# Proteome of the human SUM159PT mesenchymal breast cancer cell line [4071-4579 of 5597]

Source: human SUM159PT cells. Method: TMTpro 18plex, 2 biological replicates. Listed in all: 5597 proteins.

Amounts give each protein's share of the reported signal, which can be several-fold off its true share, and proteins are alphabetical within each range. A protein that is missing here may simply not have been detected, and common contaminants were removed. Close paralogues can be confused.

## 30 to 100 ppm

| gene | protein name |
| --- | --- |
| AAK1 | AP2-associated protein kinase 1 |
| ABI1 | Abl interactor 1 |
| ACYP2 | Acylphosphatase-2 |
| ADAM15 | Disintegrin and metalloproteinase domain-containing protein 15 |
| AFF4 | AF4/FMR2 family member 4 |
| AGPAT1 | 1-acyl-sn-glycerol-3-phosphate acyltransferase alpha |
| AGR2 | Anterior gradient protein 2 homolog |
| AHCYL2 | Adenosylhomocysteinase 3 |
| AK4 | Adenylate kinase 4, mitochondrial |
| AKAP1 | A-kinase anchor protein 1, mitochondrial |
| ALG6 | Dolichyl pyrophosphate Man9GlcNAc2 alpha-1,3-glucosyltransferase |
| ALG8 | Dolichyl pyrophosphate Glc1Man9GlcNAc2 alpha-1,3-glucosyltransferase |
| ALS2 | Alsin |
| AMBRA1 | Activating molecule in BECN1-regulated autophagy protein 1 |
| AMDHD2 | N-acetylglucosamine-6-phosphate deacetylase |
| AMFR | E3 ubiquitin-protein ligase AMFR |
| ANAPC16 | Anaphase-promoting complex subunit 16 |
| ANKRD50 | Ankyrin repeat domain-containing protein 50 |
| ANKS1A | Ankyrin repeat and SAM domain-containing protein 1A |
| ANO1 | Anoctamin-1 |
| ANO6 | Anoctamin-6 |
| AP3S2 | AP-3 complex subunit sigma-2 |
| AP5Z1 | AP-5 complex subunit zeta-1 |
| APBB2 | Amyloid beta precursor protein binding family B member 2 |
| APIP | Methylthioribulose-1-phosphate dehydratase |
| APOBEC3B | DNA dC->dU-editing enzyme APOBEC-3B |
| APOBEC3F | DNA dC->dU-editing enzyme APOBEC-3F |
| APPL1 | DCC-interacting protein 13-alpha |
| APPL2 | DCC-interacting protein 13-beta |
| ARAP3 | Arf-GAP with Rho-GAP domain, ANK repeat and PH domain-containing protein 3 |
| AREL1 | Apoptosis-resistant E3 ubiquitin protein ligase 1 |
| ARHGAP21 | Rho GTPase-activating protein 21 |
| ARHGEF16 | Rho guanine nucleotide exchange factor 16 |
| ARID4A | AT-rich interactive domain-containing protein 4A |
| ARL6 | ADP-ribosylation factor-like protein 6 |
| ARPP19 | cAMP-regulated phosphoprotein 19 |
| ARVCF | Splicing regulator ARVCF |
| ASDURF | ASNSD1 upstream open reading frame protein |
| ATAD3B | ATPase family AAA domain-containing protein 3B |
| ATG2A | Autophagy-related protein 2 homolog A |
| ATG4A | Cysteine protease ATG4A |
| ATG5 | Autophagy protein 5 |
| ATP5F1E | ATP synthase F(1) complex subunit epsilon, mitochondrial |
| B3GAT3 | Galactosylgalactosylxylosylprotein 3-beta-glucuronosyltransferase 3 |
| B4GALT1 | Beta-1,4-galactosyltransferase 1 |
| BABAM1 | BRISC and BRCA1-A complex member 1 |
| BAP1 | Ubiquitin carboxyl-terminal hydrolase BAP1 |
| BCKDHA | 2-oxoisovalerate dehydrogenase subunit alpha, mitochondrial |
| BCL7B | B-cell CLL/lymphoma 7 protein family member B |
| BCR | Breakpoint cluster region protein |
| BEND3 | BEN domain-containing protein 3 |
| BRAP | BRCA1-associated protein |
| BRCC3 | Lys-63-specific deubiquitinase BRCC36 |
| BSDC1 | BSD domain-containing protein 1 |
| BUB1B | Mitotic checkpoint serine/threonine-protein kinase BUB1 beta |
| C5orf22 | UPF0489 protein C5orf22 |
| C6orf89 | Bombesin receptor-activated protein C6orf89 |
| CASC3 | Protein CASC3 |
| CAV2 | Caveolin-2 |
| CBS | Cystathionine beta-synthase |
| CCDC51 | Mitochondrial potassium channel |
| CCDC59 | Thyroid transcription factor 1-associated protein 26 |
| CCDC91 | Coiled-coil domain-containing protein 91 |
| CCDC93 | Coiled-coil domain-containing protein 93 |
| CCNA2 | Cyclin-A2 |
| CCNB2 | G2/mitotic-specific cyclin-B2 |
| CCNK | Cyclin-K |
| CDAN1 | Codanin-1 |
| CDC42BPG | Serine/threonine-protein kinase MRCK gamma |
| CDK4 | Cyclin-dependent kinase 4 |
| CENPN | Centromere protein N |
| CEP131 | Centrosomal protein of 131 kDa |
| CES2 | Cocaine esterase |
| CGGBP1 | CGG triplet repeat-binding protein 1 |
| CGN | Cingulin |
| CGREF1 | Cell growth regulator with EF hand domain protein 1 |
| CHAF1A | Chromatin assembly factor 1 subunit A |
| CHD6 | Chromodomain-helicase-DNA-binding protein 6 |
| CHEK2 | Serine/threonine-protein kinase Chk2 |
| CHKA | Choline kinase alpha |
| CIAO3 | Cytosolic iron-sulfur assembly component 3 |
| CISD1 | CDGSH iron-sulfur domain-containing protein 1 |
| CLCN7 | H(+)/Cl(-) exchange transporter 7 |
| CLIC3 | Chloride intracellular channel protein 3 |
| CLN5 | Bis(monoacylglycero)phosphate synthase CLN5 |
| CLTB | Clathrin light chain B |
| CLU | Clusterin |
| CNNM3 | Metal transporter CNNM3 |
| COA7 | Cytochrome c oxidase assembly factor 7 |
| COL8A1 | Collagen alpha-1(VIII) chain |
| COMMD6 | COMM domain-containing protein 6 |
| COPZ1 | Coatomer subunit zeta-1 |
| COQ3 | Ubiquinone biosynthesis O-methyltransferase, mitochondrial |
| CORO2A | Coronin-2A |
| CPEB4 | Cytoplasmic polyadenylation element-binding protein 4 |
| CPNE2 | Copine-2 |
| CRBN | Protein cereblon |
| CSNK1G1 | Casein kinase I isoform gamma-1 |
| CSNK1G3 | Casein kinase I isoform gamma-3 |
| CSTF1 | Cleavage stimulation factor subunit 1 |
| CSTF2 | Cleavage stimulation factor subunit 2 |
| CSTF2T | Cleavage stimulation factor subunit 2 tau variant |
| CTH | Cystathionine gamma-lyase |
| CUL7 | Cullin-7 |
| CUTC | Copper homeostasis protein cutC homolog |
| CXorf38 | Uncharacterized protein CXorf38 |
| CYB5B | Cytochrome b5 type B |
| CYHR1 | Cysteine and histidine-rich protein 1 |
| DCAF10 | DDB1- and CUL4-associated factor 10 |
| DCUN1D5 | DCN1-like protein 5 |
| DDX55 | ATP-dependent RNA helicase DDX55 |
| DENND6A | Protein DENND6A |
| DERL1 | Derlin-1 |
| DHRS3 | Short-chain dehydrogenase/reductase 3 |
| DHX34 | Probable ATP-dependent RNA helicase DHX34 |
| DPH2 | 2-(3-amino-3-carboxypropyl)histidine synthase subunit 2 |
| DPH5 | Diphthine methyl ester synthase |
| DSCC1 | Sister chromatid cohesion protein DCC1 |
| DUS3L | tRNA-dihydrouridine(47) synthase [NAD(P)(+)]-like |
| DYNLT1 | Dynein light chain Tctex-type 1 |
| E2F4 | Transcription factor E2F4 |
| EARS2 | Nondiscriminating glutamyl-tRNA synthetase EARS2, mitochondrial |
| EDEM3 | ER degradation-enhancing alpha-mannosidase-like protein 3 |
| EDRF1 | Erythroid differentiation-related factor 1 |
| EHMT2 | Histone-lysine N-methyltransferase EHMT2 |
| EIF1AD | Probable RNA-binding protein EIF1AD |
| EIF2AK1 | Eukaryotic translation initiation factor 2-alpha kinase 1 |
| EIPR1 | EARP and GARP complex-interacting protein 1 |
| EMC10 | ER membrane protein complex subunit 10 |
| ENDOD1 | Endonuclease domain-containing 1 protein |
| EP300 | Histone acetyltransferase p300 |
| EPB41 | Protein 4.1 |
| EPHB2 | Ephrin type-B receptor 2 |
| EPHX4 | Epoxide hydrolase 4 |
| EPN1 | Epsin-1 |
| EPN3 | Epsin-3 |
| EPS8L1 | Epidermal growth factor receptor kinase substrate 8-like protein 1 |
| EXOSC4 | Exosome complex component RRP41 |
| EXT2 | Exostosin-2 |
| F11R | Junctional adhesion molecule A |
| FAM98C | Protein FAM98C |
| FANCA | Fanconi anemia group A protein |
| FASTKD1 | FAST kinase domain-containing protein 1, mitochondrial |
| FBH1 | F-box DNA helicase 1 |
| FBXL20 | F-box/LRR-repeat protein 20 |
| FBXO28 | F-box only protein 28 |
| FBXO3 | F-box only protein 3 |
| FEM1B | Protein fem-1 homolog B |
| FIZ1 | Flt3-interacting zinc finger protein 1 |
| FN3KRP | Ketosamine-3-kinase |
| FNBP1L | Formin-binding protein 1-like |
| FOXK1 | Forkhead box protein K1 |
| FOXK2 | Forkhead box protein K2 |
| FSAF1 | 40S small subunit processome assembly factor 1 |
| GABPA | GA-binding protein alpha chain |
| GALNT1 | Polypeptide N-acetylgalactosaminyltransferase 1 |
| GALNT10 | Polypeptide N-acetylgalactosaminyltransferase 10 |
| GAN | Gigaxonin |
| GGA3 | ADP-ribosylation factor-binding protein GGA3 |
| GGPS1 | Geranylgeranyl pyrophosphate synthase |
| GGT7 | Glutathione hydrolase 7 |
| GIT2 | ARF GTPase-activating protein GIT2 |
| GLCE | D-glucuronyl C5-epimerase |
| GNB2 | Guanine nucleotide-binding protein G(I)/G(S)/G(T) subunit beta-2 |
| GOLGA1 | Golgin subfamily A member 1 |
| GOLM2 | Protein GOLM2 |
| GPAA1 | GPI-anchor transamidase component GPAA1 |
| GPR107 | Protein GPR107 |
| GPR108 | Protein GPR108 |
| GPRC5A | Retinoic acid-induced protein 3 |
| GRB10 | Growth factor receptor-bound protein 10 |
| GSTM4 | Glutathione S-transferase Mu 4 |
| GSTT2B | Glutathione S-transferase theta-2B |
| GTF2H2 | General transcription factor IIH subunit 2 |
| H2AC20 | Histone H2A type 2-C |
| H3Y2 | Histone H3.X |
| HAGH | Hydroxyacylglutathione hydrolase, mitochondrial |
| HAUS5 | HAUS augmin-like complex subunit 5 |
| HDHD3 | Haloacid dehalogenase-like hydrolase domain-containing protein 3 |
| HIBCH | 3-hydroxyisobutyryl-CoA hydrolase, mitochondrial |
| HINT2 | Adenosine 5'-monophosphoramidase HINT2 |
| HIRIP3 | HIRA-interacting protein 3 |
| HLCS | Biotin--protein ligase |
| HMGN3 | High mobility group nucleosome-binding domain-containing protein 3 |
| HMGN5 | High mobility group nucleosome-binding domain-containing protein 5 |
| HS1BP3 | HCLS1-binding protein 3 |
| HSD17B7 | 3-keto-steroid reductase/17-beta-hydroxysteroid dehydrogenase 7 |
| IBA57 | Iron-sulfur cluster assembly factor IBA57, mitochondrial |
| IER3IP1 | Immediate early response 3-interacting protein 1 |
| IFT25 | Intraflagellar transport protein 25 homolog |
| IQSEC2 | IQ motif and SEC7 domain-containing protein 2 |
| IRAK1 | Interleukin-1 receptor-associated kinase 1 |
| IRF2BP2 | Interferon regulatory factor 2-binding protein 2 |
| IRF6 | Interferon regulatory factor 6 |
| ITFG1 | T-cell immunomodulatory protein |
| ITPRIPL2 | Inositol 1,4,5-trisphosphate receptor-interacting protein-like 2 |
| JAK1 | Tyrosine-protein kinase JAK1 |
| JMJD6 | Bifunctional arginine demethylase and lysyl-hydroxylase JMJD6 |
| KANK1 | KN motif and ankyrin repeat domain-containing protein 1 |
| KCTD3 | BTB/POZ domain-containing protein KCTD3 |
| KDELR1 | ER lumen protein-retaining receptor 1 |
| KDM4B | Lysine-specific demethylase 4B |
| KHNYN | Protein KHNYN |
| KIAA0930 | Uncharacterized protein KIAA0930 |
| KIAA2013 | Uncharacterized protein KIAA2013 |
| KIF18A | Kinesin-like protein KIF18A |
| KIF22 | Kinesin-like protein KIF22 |
| KIF3A | Kinesin-like protein KIF3A |
| KIFC1 | Kinesin-like protein KIFC1 |
| KNL1 | Outer kinetochore KNL1 complex subunit KNL1 |
| L1CAM | Neural cell adhesion molecule L1 |
| LATS1 | Serine/threonine-protein kinase LATS1 |
| LEO1 | RNA polymerase-associated protein LEO1 |
| LGMN | Legumain |
| LMCD1 | LIM and cysteine-rich domains protein 1 |
| LPXN | Leupaxin |
| LRCH3 | DISP complex protein LRCH3 |
| LRP10 | Low-density lipoprotein receptor-related protein 10 |
| LRRC20 | Leucine-rich repeat-containing protein 20 |
| LRWD1 | Leucine-rich repeat and WD repeat-containing protein 1 |
| LSM14B | Protein LSM14 homolog B |
| LSM3 | U6 snRNA-associated Sm-like protein LSm3 |
| MACC1 | Metastasis-associated in colon cancer protein 1 |
| MAD2L1 | Mitotic spindle assembly checkpoint protein MAD2A |
| MADD | MAP kinase-activating death domain protein |
| MAEA | E3 ubiquitin-protein transferase MAEA |
| MAFG | Transcription factor MafG |
| MAP2K6 | Dual specificity mitogen-activated protein kinase kinase 6 |
| MAP3K5 | Mitogen-activated protein kinase kinase kinase 5 |
| MAP7 | Ensconsin |
| MBNL1 | Muscleblind-like protein 1 |
| MBOAT7 | Membrane-bound acylglycerophosphatidylinositol O-acyltransferase MBOAT7 |
| MED13L | Mediator of RNA polymerase II transcription subunit 13-like |
| MED25 | Mediator of RNA polymerase II transcription subunit 25 |
| MED4 | Mediator of RNA polymerase II transcription subunit 4 |
| MED6 | Mediator of RNA polymerase II transcription subunit 6 |
| METTL2B | tRNA N(3)-cytidine methyltransferase METTL2B |
| MFF | Mitochondrial fission factor |
| MGAT1 | Alpha-1,3-mannosyl-glycoprotein 2-beta-N-acetylglucosaminyltransferase |
| MGST3 | Glutathione S-transferase 3, mitochondrial |
| MIA2 | Melanoma inhibitory activity protein 2 |
| MIB1 | E3 ubiquitin-protein ligase MIB1 |
| MICAL3 | [F-actin]-monooxygenase MICAL3 |
| MID1IP1 | Mid1-interacting protein 1 |
| MIER1 | Mesoderm induction early response protein 1 |
| MIGA1 | Mitoguardin 1 |
| MISP | Mitotic interactor and substrate of PLK1 |
| MKLN1 | Muskelin |
| MLPH | Melanophilin |
| MLST8 | Target of rapamycin complex subunit LST8 |
| MLYCD | Malonyl-CoA decarboxylase, mitochondrial |
| MOB4 | MOB-like protein phocein |
| MOCS2 | Molybdopterin synthase sulfur carrier subunit |
| MPHOSPH8 | M-phase phosphoprotein 8 |
| MRFAP1 | MORF4 family-associated protein 1 |
| MRPL14 | Large ribosomal subunit protein uL14m |
| MRPL16 | Large ribosomal subunit protein uL16m |
| MRPL27 | Large ribosomal subunit protein bL27m |
| MRPL40 | Large ribosomal subunit protein mL40 |
| MRPL43 | Large ribosomal subunit protein mL43 |
| MRPS24 | Small ribosomal subunit protein uS3m |
| MRPS26 | Small ribosomal subunit protein mS26 |
| MRS2 | Magnesium transporter MRS2 homolog, mitochondrial |
| MSL2 | E3 ubiquitin-protein ligase MSL2 |
| MTARC2 | Mitochondrial amidoxime reducing component 2 |
| MTERF3 | Transcription termination factor 3, mitochondrial |
| MTMR2 | Phosphatidylinositol-3,5-bisphosphate 3-phosphatase MTMR2 |
| MTRR | Methionine synthase reductase |
| MYL9 | Myosin regulatory light polypeptide 9 |
| MYO5C | Unconventional myosin-Vc |
| NAA16 | N-alpha-acetyltransferase 16, NatA auxiliary subunit |
| NADSYN1 | Glutamine-dependent NAD(+) synthetase |
| NAGA | Alpha-N-acetylgalactosaminidase |
| NANP | N-acylneuraminate-9-phosphatase |
| NCKIPSD | NCK-interacting protein with SH3 domain |
| NCOA3 | Nuclear receptor coactivator 3 |
| NDE1 | Nuclear distribution protein nudE homolog 1 |
| NDUFC2 | NADH dehydrogenase [ubiquinone] 1 subunit C2 |
| NEDD4 | E3 ubiquitin-protein ligase NEDD4 |
| NEDD8 | Ubiquitin-like protein NEDD8 |
| NEXN | Nexilin |
| NFIA | Nuclear factor 1 A-type |
| NFX1 | Transcriptional repressor NF-X1 |
| NGDN | Neuroguidin |
| NHP2 | H/ACA ribonucleoprotein complex subunit 2 |
| NHSL1 | NHS-like protein 1 |
| NPAT | Protein NPAT |
| NR2F6 | Nuclear receptor subfamily 2 group F member 6 |
| NSRP1 | Nuclear speckle splicing regulatory protein 1 |
| NSUN4 | 5-cytosine rRNA methyltransferase NSUN4 |
| NT5E | 5'-nucleotidase |
| NUBPL | Iron-sulfur cluster transfer protein NUBPL |
| NUDT16 | U8 snoRNA-decapping enzyme |
| NUDT19 | Acyl-coenzyme A diphosphatase NUDT19 |
| NUDT4 | Diphosphoinositol polyphosphate phosphohydrolase 2 |
| NUF2 | Kinetochore protein Nuf2 |
| OARD1 | ADP-ribose glycohydrolase OARD1 |
| OTUD4 | OTU domain-containing protein 4 |
| P4HTM | Transmembrane prolyl 4-hydroxylase |
| PARG | Poly(ADP-ribose) glycohydrolase |
| PBX1 | Pre-B-cell leukemia transcription factor 1 |
| PCLAF | PCNA-associated factor |
| PDCL | Phosducin-like protein |
| PDE8A | High affinity cAMP-specific and IBMX-insensitive 3',5'-cyclic phosphodiesterase 8A |
| PDP1 | [Pyruvate dehydrogenase [acetyl-transferring]]-phosphatase 1, mitochondrial |
| PDPK1 | 3-phosphoinositide-dependent protein kinase 1 |
| PDZD11 | PDZ domain-containing protein 11 |
| PEAK1 | Inactive tyrosine-protein kinase PEAK1 |
| PFDN4 | Prefoldin subunit 4 |
| PHLDA1 | Pleckstrin homology-like domain family A member 1 |
| PHLDA3 | Pleckstrin homology-like domain family A member 3 |
| PI4KB | Phosphatidylinositol 4-kinase beta |
| PIP4K2A | Phosphatidylinositol 5-phosphate 4-kinase type-2 alpha |
| PLEKHM2 | Pleckstrin homology domain-containing family M member 2 |
| PLXNB1 | Plexin-B1 |
| PMF1 | Polyamine-modulated factor 1 |
| PMM1 | Phosphomannomutase 1 |
| PNKP | Bifunctional polynucleotide phosphatase/kinase |
| POC1A | POC1 centriolar protein homolog A |
| POGK | Pogo transposable element with KRAB domain |
| POLE3 | DNA polymerase epsilon subunit 3 |
| POLG2 | DNA polymerase subunit gamma-2 |
| POLR2D | DNA-directed RNA polymerase II subunit RPB4 |
| POLR2H | DNA-directed RNA polymerases I, II, and III subunit RPABC3 |
| POLR3C | DNA-directed RNA polymerase III subunit RPC3 |
| POLR3F | DNA-directed RNA polymerase III subunit RPC6 |
| POMGNT1 | Protein O-linked-mannose beta-1,2-N-acetylglucosaminyltransferase 1 |
| POMGNT2 | Protein O-linked-mannose beta-1,4-N-acetylglucosaminyltransferase 2 |
| POMP | Proteasome maturation protein |
| POSTN | Periostin |
| PPIL2 | RING-type E3 ubiquitin-protein ligase PPIL2 |
| PPIP5K1 | Inositol hexakisphosphate and diphosphoinositol-pentakisphosphate kinase 1 |
| PPM1B | Protein phosphatase 1B |
| PPOX | Protoporphyrinogen oxidase |
| PPP1R21 | Protein phosphatase 1 regulatory subunit 21 |
| PRC1 | Protein regulator of cytokinesis 1 |
| PRCP | Lysosomal Pro-X carboxypeptidase |
| PRDM10 | PR domain zinc finger protein 10 |
| PRDM2 | PR domain zinc finger protein 2 |
| PRMT9 | Protein arginine N-methyltransferase 9 |
| PROCR | Endothelial protein C receptor |
| PRPF18 | Pre-mRNA-splicing factor 18 |
| PTAR1 | Protein prenyltransferase alpha subunit repeat-containing protein 1 |
| PTPN21 | Tyrosine-protein phosphatase non-receptor type 21 |
| PTPRA | Receptor-type tyrosine-protein phosphatase alpha |
| PXDN | Peroxidasin homolog |
| PXMP2 | Peroxisomal membrane protein 2 |
| PYCR3 | Pyrroline-5-carboxylate reductase 3 |
| PYHIN1 | Pyrin and HIN domain-containing protein 1 |
| PYM1 | Partner of Y14 and mago |
| RAB1B | Ras-related protein Rab-1B |
| RAB23 | Ras-related protein Rab-23 |
| RAB27B | Ras-related protein Rab-27B |
| RAB38 | Ras-related protein Rab-38 |
| RAB4B | Ras-related protein Rab-4B |
| RABEP1 | Rab GTPase-binding effector protein 1 |
| RABEP2 | Rab GTPase-binding effector protein 2 |
| RAD18 | E3 ubiquitin-protein ligase RAD18 |
| RALBP1 | RalA-binding protein 1 |
| RALGPS2 | Ras-specific guanine nucleotide-releasing factor RalGPS2 |
| RALYL | RNA-binding Raly-like protein |
| RAP1A | Ras-related protein Rap-1A |
| RB1CC1 | RB1-inducible coiled-coil protein 1 |
| RBBP8NL | RBBP8 N-terminal-like protein |
| RBBP9 | Serine hydrolase RBBP9 |
| RBM15B | Putative RNA-binding protein 15B |
| RBM41 | RNA-binding protein 41 |
| RBM47 | RNA-binding protein 47 |
| RBMXL1 | RNA binding motif protein, X-linked-like-1 |
| RIPK2 | Receptor-interacting serine/threonine-protein kinase 2 |
| RNASEL | 2-5A-dependent ribonuclease |
| RNF113A | E3 ubiquitin-protein ligase RNF113A |
| RNF114 | E3 ubiquitin-protein ligase RNF114 |
| RNF169 | E3 ubiquitin-protein ligase RNF169 |
| RPA3 | Replication protein A 14 kDa subunit |
| RPL22L1 | Ribosomal protein eL22-like |
| RPRD2 | Regulation of nuclear pre-mRNA domain-containing protein 2 |
| RPUSD4 | Pseudouridylate synthase RPUSD4, mitochondrial |
| RRAGB | Ras-related GTP-binding protein B |
| RREB1 | Ras-responsive element-binding protein 1 |
| RRM2B | Ribonucleoside-diphosphate reductase subunit M2 B |
| RSL24D1 | Probable ribosome biogenesis protein RLP24 |
| RSRC2 | Arginine/serine-rich coiled-coil protein 2 |
| RTKN | Rhotekin |
| RTN3 | Reticulon-3 |
| SAMD1 | Sterile alpha motif domain-containing protein 1 |
| SAR1B | Small COPII coat GTPase SAR1B |
| SCAF1 | Splicing factor, arginine/serine-rich 19 |
| SCAMP3 | Secretory carrier-associated membrane protein 3 |
| SCRN3 | Secernin-3 |
| SDR16C5 | Epidermal retinol dehydrogenase 2 |
| SELENOH | Selenoprotein H |
| SETD1A | Histone-lysine N-methyltransferase SETD1A |
| SF3B6 | Splicing factor 3B subunit 6 |
| SH2D4A | SH2 domain-containing protein 4A |
| SHANK2 | SH3 and multiple ankyrin repeat domains protein 2 |
| SIRT6 | NAD-dependent protein deacylase sirtuin-6 |
| SLC20A1 | Sodium-dependent phosphate transporter 1 |
| SLC25A16 | Solute carrier family 25 member 16 |
| SLC25A17 | Peroxisomal membrane protein PMP34 |
| SLC25A30 | Kidney mitochondrial carrier protein 1 |
| SLC25A40 | Mitochondrial glutathione transporter SLC25A40 |
| SLC27A3 | Long-chain fatty acid transport protein 3 |
| SLC27A6 | Long-chain fatty acid transport protein 6 |
| SLC5A6 | Sodium-dependent multivitamin transporter |
| SLC7A1 | High affinity cationic amino acid transporter 1 |
| SMG9 | Nonsense-mediated mRNA decay factor SMG9 |
| SMYD3 | Histone-lysine N-methyltransferase SMYD3 |
| SNAP23 | Synaptosomal-associated protein 23 |
| SNAP47 | Synaptosomal-associated protein 47 |
| SNF8 | Vacuolar-sorting protein SNF8 |
| SNIP1 | Smad nuclear-interacting protein 1 |
| SNX18 | Sorting nexin-18 |
| SOD1 | Superoxide dismutase [Cu-Zn] |
| SP3 | Transcription factor Sp3 |
| SPECC1 | Cytospin-B |
| SPG21 | Maspardin |
| SRCIN1 | SRC kinase signaling inhibitor 1 |
| SREBF1 | Sterol regulatory element-binding protein 1 |
| SSH2 | Protein phosphatase Slingshot homolog 2 |
| SSR3 | Translocon-associated protein subunit gamma |
| STARD7 | StAR-related lipid transfer protein 7, mitochondrial |
| STK24 | Serine/threonine-protein kinase 24 |
| STK3 | Serine/threonine-protein kinase 3 |
| STK4 | Serine/threonine-protein kinase 4 |
| STRN | Striatin |
| SUDS3 | Sin3 histone deacetylase corepressor complex component SDS3 |
| TACC3 | Transforming acidic coiled-coil-containing protein 3 |
| TAF6 | Transcription initiation factor TFIID subunit 6 |
| TAF7 | Transcription initiation factor TFIID subunit 7 |
| TBC1D17 | TBC1 domain family member 17 |
| TCAF2 | TRPM8 channel-associated factor 2 |
| TDRD7 | Tudor domain-containing protein 7 |
| TDRKH | Tudor and KH domain-containing protein |
| TEAD4 | Transcriptional enhancer factor TEF-3 |
| TENT2 | Poly(A) RNA polymerase GLD2 |
| TFAP2C | Transcription factor AP-2 gamma |
| TFCP2 | Alpha-globin transcription factor CP2 |
| THEM4 | Acyl-coenzyme A thioesterase THEM4 |
| TIMM50 | Mitochondrial import inner membrane translocase subunit TIM50 |
| TIMM8A | Mitochondrial import inner membrane translocase subunit Tim8 A |
| TIMP2 | Metalloproteinase inhibitor 2 |
| TJP3 | Tight junction protein ZO-3 |
| TM9SF1 | Transmembrane 9 superfamily member 1 |
| TMCO1 | Calcium load-activated calcium channel |
| TMEM167A | Protein kish-A |
| TMEM167B | Protein kish-B |
| TMEM70 | Transmembrane protein 70, mitochondrial |
| TMSB4X | Thymosin beta-4 |
| TMT1A | Thiol S-methyltransferase TMT1A |
| TNIP1 | TNFAIP3-interacting protein 1 |
| TNRC6A | Trinucleotide repeat-containing gene 6A protein |
| TOM1L1 | TOM1-like protein 1 |
| TOR1AIP2 | Torsin-1A-interacting protein 2 |
| TP53BP2 | Apoptosis-stimulating of p53 protein 2 |
| TRAF6 | TNF receptor-associated factor 6 |
| TRAM2 | Translocating chain-associated membrane protein 2 |
| TRAPPC10 | Trafficking protein particle complex subunit 10 |
| TRAPPC2B | Trafficking protein particle complex subunit 2B |
| TRIM26 | Tripartite motif-containing protein 26 |
| TRMT2A | tRNA (uracil-5-)-methyltransferase homolog A |
| TRPM4 | Transient receptor potential cation channel subfamily M member 4 |
| TSC22D4 | TSC22 domain family protein 4 |
| TSEN2 | tRNA-splicing endonuclease subunit Sen2 |
| TSEN54 | tRNA-splicing endonuclease subunit Sen54 |
| TSPAN15 | Tetraspanin-15 |
| TSPYL1 | Testis-specific Y-encoded-like protein 1 |
| TSR2 | Pre-rRNA-processing protein TSR2 homolog |
| TSR3 | 18S rRNA aminocarboxypropyltransferase |
| TTC13 | Tetratricopeptide repeat protein 13 |
| TTN | Titin |
| TUBB4B | Tubulin beta-4B chain |
| TUBGCP5 | Gamma-tubulin complex component 5 |
| TUT1 | Speckle targeted PIP5K1A-regulated poly(A) polymerase |
| TUT7 | Terminal uridylyltransferase 7 |
| TXNRD3 | Thioredoxin reductase 3 |
| TYMS | Thymidylate synthase |
| UBE2J1 | Ubiquitin-conjugating enzyme E2 J1 |
| UBE2L6 | Ubiquitin/ISG15-conjugating enzyme E2 L6 |
| UBE2Q1 | Ubiquitin-conjugating enzyme E2 Q1 |
| UBE2R2 | Ubiquitin-conjugating enzyme E2 R2 |
| UBR3 | E3 ubiquitin-protein ligase UBR3 |
| UCK2 | Uridine-cytidine kinase 2 |
| UCKL1 | Uridine-cytidine kinase-like 1 |
| UHRF2 | E3 ubiquitin-protein ligase UHRF2 |
| UQCC2 | Ubiquinol-cytochrome c reductase complex assembly factor 2 |
| URI1 | Unconventional prefoldin RPB5 interactor 1 |
| UROD | Uroporphyrinogen decarboxylase |
| USP25 | Ubiquitin carboxyl-terminal hydrolase 25 |
| VPS36 | Vacuolar protein-sorting-associated protein 36 |
| VPS54 | Vacuolar protein sorting-associated protein 54 |
| WBP2 | WW domain-binding protein 2 |
| WDR47 | WD repeat-containing protein 47 |
| WDR54 | WD repeat-containing protein 54 |
| WDR70 | WD repeat-containing protein 70 |
| WDR72 | WD repeat-containing protein 72 |
| WDR76 | WD repeat-containing protein 76 |
| WDR77 | Methylosome protein WDR77 |
| WDR91 | WD repeat-containing protein 91 |
| XDH | Xanthine dehydrogenase/oxidase |
| YJU2 | Splicing factor YJU2 |
| ZC3H12A | Endoribonuclease ZC3H12A |
| ZFPL1 | Zinc finger protein-like 1 |
| ZFYVE16 | Zinc finger FYVE domain-containing protein 16 |
| ZMAT2 | Zinc finger matrin-type protein 2 |
| ZNF217 | Zinc finger protein 217 |
| ZNF320 | Zinc finger protein 320 |
| ZRANB2 | Zinc finger Ran-binding domain-containing protein 2 |
| ZWILCH | Protein zwilch homolog |